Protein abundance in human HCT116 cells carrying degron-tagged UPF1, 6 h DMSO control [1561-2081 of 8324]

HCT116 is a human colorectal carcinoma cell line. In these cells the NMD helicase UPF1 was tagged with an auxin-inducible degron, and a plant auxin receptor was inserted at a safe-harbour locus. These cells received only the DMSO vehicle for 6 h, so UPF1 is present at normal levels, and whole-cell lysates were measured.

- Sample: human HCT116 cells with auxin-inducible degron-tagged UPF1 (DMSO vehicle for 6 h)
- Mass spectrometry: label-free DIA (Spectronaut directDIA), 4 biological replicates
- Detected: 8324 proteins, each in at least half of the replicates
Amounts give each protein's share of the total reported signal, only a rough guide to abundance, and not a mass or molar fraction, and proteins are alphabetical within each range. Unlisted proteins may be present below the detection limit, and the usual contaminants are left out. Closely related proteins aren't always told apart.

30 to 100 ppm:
Utp12 domain-containing protein (A0A096LPI6); Actin-related protein 2/3 complex subunit 1A (A0A1W2PNV4); FERM domain-containing protein (A0A8I5KWQ7); Multidrug resistance-associated protein 1 (ABCC1); ATP-binding cassette sub-family F member 2 (ABCF2); Activator of basal transcription 1 (ABT1); 3-ketoacyl-CoA thiolase, peroxisomal (ACAA1); Acyl-coenzyme A thioesterase 13 (ACOT13); Actin, aortic smooth muscle (ACTA2); Actin-like protein 6A (ACTL6A); Disintegrin and metalloproteinase domain-containing protein 9 (ADAM9); Double-stranded RNA-specific adenosine deaminase (ADAR); Glycogen debranching enzyme (AGL); Protein argonaute-1 (AGO1); Protein ELYS (AHCTF1); S-adenosylhomocysteine hydrolase-like protein 1 (AHCYL1); Adenylate kinase isoenzyme 1 (AK1); Aldo-keto reductase family 1 member A1 (AKR1A1); CD166 antigen (ALCAM); Dolichyl-phosphate beta-glucosyltransferase (ALG5); Acidic leucine-rich nuclear phosphoprotein 32 family member E (ANP32E); Annexin A4 (ANXA4); AP-1 complex subunit mu-1 (AP1M1); AP-1 complex subunit mu-2 (AP1M2); AP-3 complex subunit beta-1 (AP3B1); AP-3 complex subunit delta-1 (AP3D1); ADP-ribosylation factor 5 (ARF5); Arginine and glutamate-rich protein 1 (ARGLU1).
Rho GTPase-activating protein 18 (ARHGAP18); PRA1 family protein 3 (ARL6IP5); ADP-ribosylation factor-like protein 8B (ARL8B); Actin-related protein 2/3 complex subunit 5 (ARPC5); cAMP-regulated phosphoprotein 19 (ARPP19); Argininosuccinate synthase (ASS1); Atlastin-2 (ATL2); Atlastin-3 (ATL3); V-type proton ATPase 116 kDa subunit a 1 (ATP6V0A1); V-type proton ATPase 16 kDa proteolipid subunit c (ATP6V0C); V-type proton ATPase subunit G 1 (ATP6V1G1); Ataxin-10 (ATXN10); Ataxin-2 (ATXN2); BAG family molecular chaperone regulator 3 (BAG3); Large proline-rich protein BAG6 (BAG6); BAR/IMD domain-containing adapter protein 2-like 1 (BAIAP2L1); Apoptosis regulator BAX (BAX); Pre-mRNA-splicing factor SPF27 (BCAS2); Bcl-2-like protein 13 (BCL2L13); BH3-interacting domain death agonist (BID); Ribosome biogenesis protein BMS1 homolog (BMS1); Golgi-resident adenosine 3',5'-bisphosphate 3'-phosphatase (BPNT2); C11orf58; Protein C10 (C12orf57); Caldesmon (CALD1); Calcium/calmodulin-dependent protein kinase type II subunit delta (CAMK2D); Macrophage-capping protein (CAPG); Calcium-regulated heat-stable protein 1 (CARHSP1).
Core-binding factor subunit beta (CBFB); Chromobox protein homolog 5 (CBX5); Cell division cycle and apoptosis regulator protein 1 (CCAR1); Coiled-coil domain-containing protein 137 (CCDC137); Coiled-coil domain-containing protein 6 (CCDC6); CD2 antigen cytoplasmic tail-binding protein 2 (CD2BP2); CD63 antigen (CD63); Cyclin-dependent kinase 11B (CDK11B); CDK5 regulatory subunit-associated protein 3 (CDK5RAP3); Cyclin-dependent kinase inhibitor 1 (CDKN1A); CDKN2AIP N-terminal-like protein (CDKN2AIPNL); CCAAT/enhancer-binding protein zeta (CEBPZ); CUGBP Elav-like family member 1 (CELF1); Cadherin EGF LAG seven-pass G-type receptor 2 (CELSR2); Ceramide synthase 2 (CERS2); Calcineurin B homologous protein 1 (CHP1); Chromatin target of PRMT1 protein (CHTOP); Anamorsin (CIAPIN1); Cyclin-dependent kinases regulatory subunit 1 (CKS1B); Cyclin-dependent kinases regulatory subunit 2 (CKS2); Claudin-7 (CLDN7); Chloride intracellular channel protein 4 (CLIC4); Clusterin (CLU); Clustered mitochondria protein homolog (CLUH); COX assembly mitochondrial protein homolog (CMC1); COX assembly mitochondrial protein 2 homolog (CMC2); CCR4-NOT transcription complex subunit 1 (CNOT1); Cytochrome c oxidase assembly factor 4 homolog, mitochondrial (COA4).
Coilin (COIL); COP9 signalosome complex subunit 2 (COPS2); COP9 signalosome complex subunit 4 (COPS4); COP9 signalosome complex subunit 5 (COPS5); Cytochrome c oxidase subunit 7B, mitochondrial (COX7B); Copine-1 (CPNE1); Cleavage and polyadenylation specificity factor subunit 1 (CPSF1); Cleavage and polyadenylation specificity factor subunit 3 (CPSF3); Complement receptor type 1 (CR1); Cysteine-rich protein 1 (CRIP1); Crooked neck-like protein 1 (CRNKL1); Quinone oxidoreductase (CRYZ); Casein kinase I isoform alpha (CSNK1A1); Casein kinase I isoform delta (CSNK1D); Cysteine and glycine-rich protein 1 (CSRP1); C-terminal-binding protein 1 (CTBP1); C-terminal-binding protein 2 (CTBP2); Beta-catenin-like protein 1 (CTNNBL1); RNA polymerase-associated protein CTR9 homolog (CTR9); Cullin-3 (CUL3); Protein CutA (CUTA); Coxsackievirus and adenovirus receptor (CXADR); Cytochrome b5 (CYB5A); Aspartate--tRNA ligase, mitochondrial (DARS2); Dynactin subunit 2 (DCTN2); Probable ATP-dependent RNA helicase DDX10 (DDX10); Probable ATP-dependent RNA helicase DDX52 (DDX52); Dihydrofolate reductase (DHFR).
Dehydrogenase/reductase SDR family member 7 (DHRS7); Probable ATP-dependent RNA helicase DHX37 (DHX37); Protein diaphanous homolog 1 (DIAPH1); Endoribonuclease Dicer (DICER1); Exosome complex exonuclease RRP44 (DIS3); Disks large homolog 1 (DLG1); DnaJ homolog subfamily C member 3 (DNAJC3); DnaJ homolog subfamily C member 8 (DNAJC8); DnaJ homolog subfamily C member 9 (DNAJC9); Deoxynucleotidyltransferase terminal-interacting protein 2 (DNTTIP2); Protein C-mannosyl-transferase DPY19L1 (DPY19L1); Protein Dr1 (DR1); Dr1-associated corepressor (DRAP1); Thymidylate kinase (DTYMK); Cytoplasmic dynein 1 light intermediate chain 2 (DYNC1LI2); Dynein light chain 1, cytoplasmic (DYNLL1); Dynein light chain roadblock-type 1 (DYNLRB1); Transmembrane 9 superfamily member (E9PSI1); 3-beta-hydroxysteroid-Delta(8),Delta(7)-isomerase (EBP); Ethylmalonyl-CoA decarboxylase (ECHDC1); Enoyl-CoA delta isomerase 2 (ECI2); Etoposide-induced protein 2.4 homolog (EI24); Eukaryotic translation initiation factor 1 (EIF1); Interferon-induced, double-stranded RNA-activated protein kinase (EIF2AK2); ER membrane protein complex subunit 2 (EMC2); Endonuclease domain-containing 1 protein (ENDOD1); Gamma-enolase (ENO2); Transcription and mRNA export factor ENY2 (ENY2).
GTPase Era, mitochondrial (ERAL1); 3'-5' exoribonuclease 1 (ERI1); ERBB receptor feedback inhibitor 1 (ERRFI1); Epithelial splicing regulatory protein 1 (ESRP1); Exosome complex component RRP43 (EXOSC8); Constitutive coactivator of PPAR-gamma-like protein 1 (FAM120A); Protein FAM136A (FAM136A); FAST kinase domain-containing protein 2, mitochondrial (FASTKD2); F-box only protein 2 (FBXO2); rRNA-processing protein FCF1 homolog (FCF1); Squalene synthase (FDFT1); Farnesyl pyrophosphate synthase (FDPS); Mitochondrial fission 1 protein (FIS1); Peptidyl-prolyl cis-trans isomerase FKBP10 (FKBP10); Peptidyl-prolyl cis-trans isomerase FKBP5 (FKBP5); Peptidyl-prolyl cis-trans isomerase FKBP9 (FKBP9); Protein flightless-1 homolog (FLII); Frataxin, mitochondrial (FXN); UDP-glucose 4-epimerase (GALE); Guanidinoacetate N-methyltransferase (GAMT); GTPase-activating protein and VPS9 domain-containing protein 1 (GAPVD1); Transcriptional repressor p66-alpha (GATAD2A); Ganglioside-induced differentiation-associated protein 1 (GDAP1); Rab GDP dissociation inhibitor alpha (GDI1); Gamma-glutamyl hydrolase (GGH); PDZ domain-containing protein GIPC1 (GIPC1); Glutaredoxin-related protein 5, mitochondrial (GLRX5); Guanine nucleotide-binding protein subunit alpha-11 (GNA11).
Nucleolar GTP-binding protein 2 (GNL2); Glucosamine-6-phosphate deaminase 1 (GNPDA1); Golgi membrane protein 1 (GOLM1); Golgi SNAP receptor complex member 1 (GOSR1); COP9 signalosome complex subunit 1 (GPS1); Probable glutathione peroxidase 8 (GPX8); Glyoxylate reductase/hydroxypyruvate reductase (GRHPR); Glutamate-rich WD repeat-containing protein 1 (GRWD1); Glutathione synthetase (GSS); General transcription factor 3C polypeptide 2 (GTF3C2); General transcription factor 3C polypeptide 4 (GTF3C4); Gametocyte-specific factor 1 (GTSF1); Histone H2AX (H2AX); Hydroxyacyl-coenzyme A dehydrogenase, mitochondrial (HADH); HCG1984214, isoform CRA_a (hCG); Hepatoma-derived growth factor-related protein 2 (HDGFL2); Protein HEXIM1 (HEXIM1); 3-hydroxyisobutyryl-CoA hydrolase, mitochondrial (HIBCH); Hydroxymethylglutaryl-CoA synthase, cytoplasmic (HMGCS1); Heat shock factor-binding protein 1 (HSBP1); Hydroxysteroid dehydrogenase-like protein 2 (HSDL2); Putative heat shock protein HSP 90-alpha A4 (HSP90AA4P); Heat shock 70 kDa protein 4L (HSPA4L); Hsp70-binding protein 1 (HSPBP1); HSPD1P6; Isocitrate dehydrogenase [NAD] subunit beta, mitochondrial (IDH3B); Isopentenyl-diphosphate Delta-isomerase 1 (IDI1); Immediate early response 3-interacting protein 1 (IER3IP1).
Interleukin-18 (IL18); Integrin-linked kinase-associated serine/threonine phosphatase 2C (ILKAP); Probable E3 ubiquitin-protein ligase IRF2BPL (IRF2BPL); Iron-sulfur cluster assembly enzyme ISCU (ISCU); Ubiquitin-like protein ISG15 (ISG15); Pre-mRNA-splicing factor ISY1 homolog (ISY1); Integrin alpha-2 (ITGA2); Inosine triphosphate pyrophosphatase (ITPA); Inositol 1,4,5-trisphosphate-gated calcium channel ITPR3 (ITPR3); Isovaleryl-CoA dehydrogenase, mitochondrial (IVD); Protein IWS1 homolog (IWS1); Protein jagunal homolog 1 (JAGN1); Uncharacterized protein KIAA2013 (KIAA2013); KIF-binding protein (KIFBP); Kinesin light chain 1 (KLC1); Kinesin light chain 2 (KLC2); Importin subunit alpha-4 (KPNA3); Kynurenine--oxoglutarate transaminase 3 (KYAT3); Ragulator complex protein LAMTOR1 (LAMTOR1); La-related protein 4B (LARP4B); La-related protein 7 (LARP7); Leucine--tRNA ligase, mitochondrial (LARS2); Delta(14)-sterol reductase LBR (LBR); Galectin-3-binding protein (LGALS3BP); Protein LLP homolog (LLPH); Lysophosphatidylcholine acyltransferase 1 (LPCAT1); Lysophospholipid acyltransferase 5 (LPCAT3); Alpha-2-macroglobulin receptor-associated protein (LRPAP1).
Leucine-rich repeat flightless-interacting protein 1 (LRRFIP1); Large subunit GTPase 1 homolog (LSG1); Protein LSM12 (LSM12); U6 snRNA-associated Sm-like protein LSm4 (LSM4); U6 snRNA-associated Sm-like protein LSm7 (LSM7); Putative RNA-binding protein Luc7-like 2 (LUC7L2); m-AAA protease-interacting protein 1, mitochondrial (MAIP1); Amine oxidase [flavin-containing] A (MAOA); Amine oxidase [flavin-containing] B (MAOB); Mitochondrial antiviral-signaling protein (MAVS); Malignant T-cell-amplified sequence 1 (MCTS1); Mediator of DNA damage checkpoint protein 1 (MDC1); Methyl-CpG-binding protein 2 (MECP2); Mitofusin-2 (MFN2); Malectin (MLEC); MOB kinase activator 1A (MOB1A); Mortality factor 4-like protein 1 (MORF4L1); Helicase MOV-10 (MOV10); MORF4 family-associated protein 1 (MRFAP1); Large ribosomal subunit protein uL13m (MRPL13); Large ribosomal subunit protein uL14m (MRPL14); Large ribosomal subunit protein uL16m (MRPL16); Large ribosomal subunit protein bL21m (MRPL21); Large ribosomal subunit protein uL22m (MRPL22); Large ribosomal subunit protein bL27m (MRPL27); Large ribosomal subunit protein mL39 (MRPL39); Large ribosomal subunit protein uL4m (MRPL4); Large ribosomal subunit protein mL40 (MRPL40).
Large ribosomal subunit protein mL44 (MRPL44); Large ribosomal subunit protein mL49 (MRPL49); Large ribosomal subunit protein mL54 (MRPL54); Small ribosomal subunit protein bS18m (MRPS18C); Small ribosomal subunit protein mS25 (MRPS25); Small ribosomal subunit protein mS31 (MRPS31); Small ribosomal subunit protein mS35 (MRPS35); Small ribosomal subunit protein uS5m (MRPS5); Small ribosomal subunit protein uS9m (MRPS9); DNA mismatch repair protein Msh6 (MSH6); RNA-binding protein Musashi homolog 2 (MSI2); NADH-ubiquinone oxidoreductase chain 1 (MT-ND1); NADH-ubiquinone oxidoreductase chain 2 (MT-ND2); Mitochondrial carrier homolog 1 (MTCH1); Mitochondrial carrier homolog 2 (MTCH2); Transcription termination factor 3, mitochondrial (MTERF3); Poly(A) RNA polymerase, mitochondrial (MTPAP); Metaxin-1 (MTX1); Major vault protein (MVP); MYG1 exonuclease (MYG1); Unconventional myosin-Ib (MYO1B); Unconventional myosin-VI (MYO6); N-alpha-acetyltransferase 16, NatA auxiliary subunit (NAA16); Nck-associated protein 1 (NCKAP1); Nuclear receptor coactivator 5 (NCOA5); Nucleoporin NDC1 (NDC1); Protein NDRG1 (NDRG1); NADH dehydrogenase [ubiquinone] 1 alpha subcomplex subunit 11 (NDUFA11).
NADH dehydrogenase [ubiquinone] 1 alpha subcomplex subunit 12 (NDUFA12); NADH dehydrogenase [ubiquinone] 1 alpha subcomplex subunit 3 (NDUFA3); NADH dehydrogenase [ubiquinone] 1 alpha subcomplex assembly factor 2 (NDUFAF2); NADH dehydrogenase [ubiquinone] 1 alpha subcomplex assembly factor 3 (NDUFAF3); NADH dehydrogenase [ubiquinone] 1 beta subcomplex subunit 5, mitochondrial (NDUFB5); NADH dehydrogenase [ubiquinone] 1 beta subcomplex subunit 7 (NDUFB7); NADH dehydrogenase [ubiquinone] 1 beta subcomplex subunit 8, mitochondrial (NDUFB8); NADH dehydrogenase [ubiquinone] iron-sulfur protein 4, mitochondrial (NDUFS4); NADH dehydrogenase [ubiquinone] iron-sulfur protein 5 (NDUFS5); Nectin-2 (NECTIN2); Negative elongation factor B (NELFB); Negative elongation factor C/D (NELFCD); Neudesin (NENF); NFU1 iron-sulfur cluster scaffold homolog, mitochondrial (NFU1); NF-X1-type zinc finger protein NFXL1 (NFXL1); Neuroguidin (NGDN); Protein NipSnap homolog 1 (NIPSNAP1); Nitric oxide-associated protein 1 (NOA1); Nucleolar protein 6 (NOL6); U3 small nucleolar RNA-associated protein NOL7 (NOL7); Nucleolar protein 14 (NOP14); Nucleolar protein 16 (NOP16); NPM1P5; Neuroplastin (NPTN); Nardilysin (NRDC); RNA cytosine C(5)-methyltransferase NSUN2 (NSUN2); 5-cytosine rRNA methyltransferase NSUN4 (NSUN4); N-terminal Xaa-Pro-Lys N-methyltransferase 1 (NTMT1).
Nuclear ubiquitous casein and cyclin-dependent kinase substrate 1 (NUCKS1); NudC domain-containing protein 2 (NUDCD2); FMR1-interacting protein NUFIP2 (NUFIP2); Nuclear pore membrane glycoprotein 210 (NUP210); Nuclear pore complex protein Nup214 (NUP214); Nuclear pore glycoprotein p62 (NUP62); Nuclear pore complex protein Nup85 (NUP85); Nuclear pore complex protein Nup88 (NUP88); Nucleoredoxin (NXN); OCIA domain-containing protein 2 (OCIAD2); Opioid growth factor receptor (OGFR); UDP-N-acetylglucosamine--peptide N-acetylglucosaminyltransferase 110 kDa subunit (OGT); Ubiquitin thioesterase OTUB1 (OTUB1); Deubiquitinase OTUD6B (OTUD6B); Protein kinase C and casein kinase substrate in neurons protein 2 (PACSIN2); Platelet-activating factor acetylhydrolase IB subunit beta (PAFAH1B1); Serine/threonine-protein kinase PAK 1 (PAK1); p21-activated protein kinase-interacting protein 1 (PAK1IP1); Protein PBDC1 (PBDC1); Lymphokine-activated killer T-cell-originated protein kinase (PBK); Phosphoenolpyruvate carboxykinase [GTP], mitochondrial (PCK2); PCNA-associated factor (PCLAF); Protein-L-isoaspartate(D-aspartate) O-methyltransferase (PCMT1); PEST proteolytic signal-containing nuclear protein (PCNP); Prenylcysteine oxidase 1 (PCYOX1); Programmed cell death protein 10 (PDCD10); Programmed cell death protein 6 (PDCD6); Phosducin-like protein 3 (PDCL3).
Pyruvate dehydrogenase protein X component, mitochondrial (PDHX); Protein disulfide-isomerase A5 (PDIA5); Sister chromatid cohesion protein PDS5 homolog A (PDS5A); Phosphopentomutase (PGM2); 14 kDa phosphohistidine phosphatase (PHPT1); Protein PIMREG (PIMREG); Peptidyl-prolyl cis-trans isomerase NIMA-interacting 4 (PIN4); Phosphatidylinositol transfer protein beta isoform (PITPNB); Presequence protease, mitochondrial (PITRM1); Plakophilin-2 (PKP2); Plakophilin-3 (PKP3); 1-phosphatidylinositol 4,5-bisphosphate phosphodiesterase beta-3 (PLCB3); Procollagen-lysine,2-oxoglutarate 5-dioxygenase 1 (PLOD1); Multifunctional procollagen lysine hydroxylase and glycosyltransferase LH3 (PLOD3); Pyridoxal phosphate homeostasis protein (PLPBP); Plexin-B2 (PLXNB2); Mitochondrial-processing peptidase subunit alpha (PMPCA); RNA-binding protein PNO1 (PNO1); Calcium-independent phospholipase A2-gamma (PNPLA8); Podocalyxin (PODXL); DNA polymerase alpha subunit B (POLA2); Polymerase delta-interacting protein 2 (POLDIP2); DNA-directed RNA polymerase I subunit RPA1 (POLR1A); DNA-directed RNA polymerase II subunit RPB3 (POLR2C); DNA-directed RNA polymerases I, II, and III subunit RPABC2 (POLR2F); Proteasome maturation protein (POMP); Ribonucleases P/MRP protein subunit POP1 (POP1); Peptidyl-prolyl cis-trans isomerase E (PPIE).
Peptidyl-prolyl cis-trans isomerase-like 4 (PPIL4); Serine/threonine-protein phosphatase 1 regulatory subunit 10 (PPP1R10); Nuclear inhibitor of protein phosphatase 1 (PPP1R8); Neurabin-2 (PPP1R9B); Serine/threonine-protein phosphatase 2A catalytic subunit alpha isoform (PPP2CA); Serine/threonine-protein phosphatase 2A 55 kDa regulatory subunit B alpha isoform (PPP2R2A); Calcineurin subunit B type 1 (PPP3R1); Serine/threonine-protein phosphatase 5 (PPP5C); Serine/threonine-protein phosphatase 6 regulatory subunit 3 (PPP6R3); Palmitoyl-protein thioesterase 1 (PPT1); Endothelial protein C receptor (PROCR); Pre-mRNA-splicing factor 38A (PRPF38A); Pre-mRNA-splicing factor 38B (PRPF38B); 26S proteasome non-ATPase regulatory subunit 10 (PSMD10); 26S proteasome non-ATPase regulatory subunit 5 (PSMD5); 26S proteasome non-ATPase regulatory subunit 8 (PSMD8); Proteasome assembly chaperone 2 (PSMG2); Prostaglandin F2 receptor negative regulator (PTGFRN); Peptidyl-tRNA hydrolase 2, mitochondrial (PTRH2); Periodic tryptophan protein 1 homolog (PWP1); Partner of Y14 and mago (PYM1); Ras-related protein Rab-21 (RAB21); Ras-related protein Rab-35 (RAB35); Ras-related protein Rab-8B (RAB8B); Ras-related C3 botulinum toxin substrate 2 (RAC2); Double-strand-break repair protein rad21 homolog (RAD21); Ran-binding protein 3 (RANBP3); Ras-related protein Rap-1A (RAP1A).
Ribonucleoprotein PTB-binding 1 (RAVER1); RNA-binding protein 12 (RBM12); RNA-binding protein 12B (RBM12B); RNA-binding protein 15 (RBM15); Putative RNA-binding protein 15B (RBM15B); Retinol-binding protein 1 (RBP1); Retinol dehydrogenase 11 (RDH11); Receptor expression-enhancing protein 6 (REEP6); Protein RER1 (RER1); Oligoribonuclease, mitochondrial (REXO2); Replication factor C subunit 3 (RFC3); Replication factor C subunit 5 (RFC5); Regulator of G-protein signaling 10 (RGS10); GTP-binding protein Rheb (RHEB); Regulator of microtubule dynamics protein 1 (RMDN1); E3 ubiquitin-protein ligase BRE1B (RNF40); Aminopeptidase B (RNPEP); Rho-associated protein kinase 2 (ROCK2); Replication protein A 32 kDa subunit (RPA2); Ribosomal protein uL30-like (RPL7L1); Regulation of nuclear pre-mRNA domain-containing protein 1B (RPRD1B); Protein S100-A13 (S100A13); Protein S100-A16 (S100A16); SUMO-activating enzyme subunit 1 (SAE1); Small COPII coat GTPase SAR1B (SAR1B); Serine--tRNA ligase, cytoplasmic (SARS1); Serine--tRNA ligase, mitochondrial (SARS2); SR-related and CTD-associated factor 4 (SCAF4).
Secretory carrier-associated membrane protein 3 (SCAMP3); Scavenger receptor class B member 1 (SCARB1); Protein SDA1 homolog (SDAD1); Protein SEC13 homolog (SEC13); Protein transport protein Sec23A (SEC23A); Protein transport protein Sec23B (SEC23B); Protein transport protein Sec24C (SEC24C); Translocation protein SEC62 (SEC62); Selenide, water dikinase 1 (SEPHS1); Serpin B5 (SERPINB5); Paired amphipathic helix protein Sin3a (SIN3A); Electrogenic aspartate/glutamate antiporter SLC25A13, mitochondrial (SLC25A13); Adenosine 3'-phospho 5'-phosphosulfate transporter 1 (SLC35B2); SWI/SNF-related matrix-associated actin-dependent regulator of chromatin subfamily B member 1 (SMARCB1); SWI/SNF-related matrix-associated actin-dependent regulator of chromatin subfamily E member 1 (SMARCE1); Structural maintenance of chromosomes protein 3 (SMC3); Structural maintenance of chromosomes flexible hinge domain-containing protein 1 (SMCHD1); Small integral membrane protein 20 (SMIM20); Synaptosomal-associated protein 23 (SNAP23); U2 small nuclear ribonucleoprotein B'' (SNRPB2); Sorting nexin-1 (SNX1); Sorting nexin-5 (SNX5); Kunitz-type protease inhibitor 1 (SPINT1); Kunitz-type protease inhibitor 2 (SPINT2); S1 RNA-binding domain-containing protein 1 (SRBD1); Signal recognition particle subunit SRP54 (SRP54); SRSF protein kinase 1 (SRPK1); STE20/SPS1-related proline-alanine-rich protein kinase (STK39).
E3 ubiquitin-protein ligase CHIP (STUB1); Syntaxin-12 (STX12); Syntaxin-7 (STX7); Transcription elongation factor SPT5 (SUPT5H); Surfeit locus protein 6 (SURF6); Symplekin (SYMPK); Cytochrome c oxidase assembly protein COX16 homolog, mitochondrial (SYNJ2BP-COX16); Tubulin-folding cofactor B (TBCB); F-box-like/WD repeat-containing protein TBL1XR1 (TBL1XR1); Transducin beta-like protein 2 (TBL2); FAST kinase domain-containing protein 4 (TBRG4); Transcription elongation regulator 1 (TCERG1); Ribosome quality control complex subunit TCF25 (TCF25); Telomeric repeat-binding factor 2-interacting protein 1 (TERF2IP); Testis-expressed protein 264 (TEX264); Dimethyladenosine transferase 1, mitochondrial (TFB1M); Dimethyladenosine transferase 2, mitochondrial (TFB2M); THO complex subunit 3 (THOC3); Thimet oligopeptidase (THOP1); Protein timeless homolog (TIMELESS); Mitochondrial import inner membrane translocase subunit Tim8 B (TIMM8B); Mitochondrial import inner membrane translocase subunit Tim9 (TIMM9); Talin-2 (TLN2); Transmembrane 9 superfamily member 3 (TM9SF3); Transmembrane 9 superfamily member 4 (TM9SF4); Transmembrane emp24 domain-containing protein 5 (TMED5); TMEM167AP2; Mitochondrial import receptor subunit TOM34 (TOMM34).
Tripeptidyl-peptidase 1 (TPP1); Transformer-2 protein homolog alpha (TRA2A); Translocating chain-associated membrane protein 1 (TRAM1); Tripartite motif-containing protein 72 (TRIM72); Activating signal cointegrator 1 (TRIP4); Telomerase RNA component interacting RNase (TRIR); tRNA (guanine(26)-N(2))-dimethyltransferase (TRMT1); Tubulin alpha-4A chain (TUBA4A); Thioredoxin reductase 2, mitochondrial (TXNRD2); Thymidylate synthase (TYMS); Ubiquitin-like modifier-activating enzyme 6 (UBA6); (E3-independent) E2 ubiquitin-conjugating enzyme (UBE2O); Ubiquitin-conjugating enzyme E2 T (UBE2T); Ubiquitin conjugation factor E4 A (UBE4A); UBX domain-containing protein 4 (UBXN4); E3 UFM1-protein ligase 1 (UFL1); Ubiquitin-fold modifier 1 (UFM1); UTP--glucose-1-phosphate uridylyltransferase (UGP2); E3 ubiquitin-protein ligase UHRF2 (UHRF2); Uridine 5'-monophosphate synthase (UMPS); Protein unc-45 homolog A (UNC45A); Regulator of nonsense transcripts 1 (UPF1); Cytochrome b-c1 complex subunit 8 (UQCRQ); Ubiquitin carboxyl-terminal hydrolase 45 (USP45); U3 small nucleolar RNA-associated protein 18 homolog (UTP18); Small subunit processome component 20 homolog (UTP20); U3 small nucleolar RNA-associated protein 4 homolog (UTP4); Prefoldin subunit 3 (VBP1).
Vitamin K epoxide reductase complex subunit 1-like protein 1 (VKORC1L1); Vacuolar ATPase assembly integral membrane protein VMA21 (VMA21); WW domain-binding protein 11 (WBP11); Ribosome biogenesis protein WDR12 (WDR12); WD repeat-containing protein 18 (WDR18); pre-mRNA 3' end processing protein WDR33 (WDR33); WD repeat-containing protein 46 (WDR46); ATPase WRNIP1 (WRNIP1); Pre-mRNA-splicing regulator WTAP (WTAP); Exportin-5 (XPO5); Tyrosine-protein kinase Yes (YES1); ATP-dependent zinc metalloprotease YME1L1 (YME1L1); Zinc finger BED domain-containing protein 6 (ZBED6); Zinc finger CCCH domain-containing protein 15 (ZC3H15); Zinc finger CCCH-type antiviral protein 1 (ZC3HAV1); Zinc finger CCHC domain-containing protein 8 (ZCCHC8); Zinc finger protein 638 (ZNF638).